== Cricetulus griseus Prolyl 4-hydroxylase subunit alpha-1 (P4ha1) [G3HJ24] ==

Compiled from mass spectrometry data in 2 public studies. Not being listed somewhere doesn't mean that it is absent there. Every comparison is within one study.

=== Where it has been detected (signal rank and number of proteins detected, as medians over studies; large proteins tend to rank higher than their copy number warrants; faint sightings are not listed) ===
  CHO cells [rank 490 of 1100 (1 study)]

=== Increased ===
  CHO DP-12 cells in fed-batch suspension culture, day 8; concentrated feed (hyperosmolality) vs control medium addition, day 8: 1.8-fold (n=4)
  CHO-K1 cells from 2 L bioreactor fed-batch cultivations; day 7 vs day 3 of fed-batch cultivation: 2.8-fold (n=3)